== Small-molecule metabolites in wild-type C57BL/6N mouse blood plasma measured by GC-TOF mass spectrometry ==

Blood plasma from wild-type male C57BL/6N mice was profiled by untargeted gas chromatography–mass spectrometry after chemical derivatization. The mice were littermate controls in a study of Slc16a13, a monocarboxylate transporter implicated in type 2 diabetes and shown to transport L-lactate. The study focused on how the liver handles fat and insulin under a high-fat diet.

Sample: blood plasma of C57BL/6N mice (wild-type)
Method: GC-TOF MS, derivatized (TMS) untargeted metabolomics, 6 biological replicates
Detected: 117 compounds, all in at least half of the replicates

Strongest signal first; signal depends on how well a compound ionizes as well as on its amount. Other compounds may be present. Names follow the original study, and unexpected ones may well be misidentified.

1. Urea
2. Phosphate
3. Palmitic acid
4. Glycerol
5. Glucose
6. Lactic acid
7. 3-Hydroxybutyric acid
8. Pyrophosphate
9. Arachidonic acid
10. Pyroglutamic acid
11. Valine
12. Citric acid
13. Leucine
14. Alanine
15. MG 18:1
16. Linoleic acid
17. Isoleucine
18. Lysine
19. Myristic acid
20. Glutamine
21. Heptadecanoic acid
22. Pentadecanoic acid
23. Ethanolamine
24. Creatine
25. Mannose
26. Docosahexaenoic acid
27. Tyrosine
28. myo-Inositol
29. Palmitoleic acid
30. 1,5-Anhydroglucitol
31. Ornithine
32. Serotonin
33. Glycine
34. Serine
35. 2-Hydroxybutyric acid
36. Phenylalanine
37. 1-Hexadecanol
38. 2-Deoxytetronic acid
39. Threonine
40. Succinic acid
41. Shikimic acid
42. Squalene
43. Inositol 4-phosphate
44. Glycerol 3-phosphate
45. MG 16:0
46. Threonic acid
47. Methionine sulfoxide
48. Fumaric acid
49. Oleic acid
50. Glutamic acid
51. Aspartic acid
52. 2-Aminobutyric acid
53. Dodecanol
54. Uracil
55. Sorbitol
56. Proline
57. Ribose
58. Uric acid
59. Indole-3-lactic acid
60. Nicotinamide
61. Maltose
62. MG 18:0
63. Malic acid
64. Glucose 1-phosphate
65. Fructose
66. Allantoic acid
67. Methyl galactoside
68. Gondoic acid
69. Creatinine
70. Parabanic acid
71. Glyceric acid
72. Pseudouridine
73. Dehydroascorbic acid
74. Xylitol
75. AMP
76. Methionine
77. Glycerol 2-phosphate
78. Aminomalonic acid
79. Phosphoethanolamine
80. Erythritol
81. Ethanol phosphate
82. Uridine
83. Adenosine
84. Lyxitol
85. Sucrose
86. Hypoxanthine
87. Glycerol bisphosphate
88. 2,3-Dihydroxybutanoic acid
89. Pyruvic acid
90. Inosine
91. Erythrono-1,4-lactone
92. 2,5-Dihydroxypyrazine
93. Fucose
94. Ribitol
95. Lactulose
96. Xanthosine
97. Xylose
98. Panose
99. UDP-glucuronic acid
100. Cytosine
101. Thymine
102. Glucaric acid
103. beta-Alanine
104. Raffinose
105. Xanthine
106. Ribonic acid
107. Hippuric acid
108. Taurine
109. 2-Aminoadipic acid
110. UDP-N-acetylglucosamine
111. Glucose 6-phosphate
112. Gluconic acid
113. Sophorose
114. Fructose 6-phosphate
115. N-Acetylhexosamine
116. Guanosine
117. Guanine

Urea, phosphate, free fatty acids such as palmitic acid, glycerol, glucose and lactate lead the list, typical of circulating metabolites. The ketone body 3-hydroxybutyric acid ranks high, as expected when fat is being oxidized in fasted animals. Serotonin in plasma can come largely from platelets, so its level depends on how the blood was handled.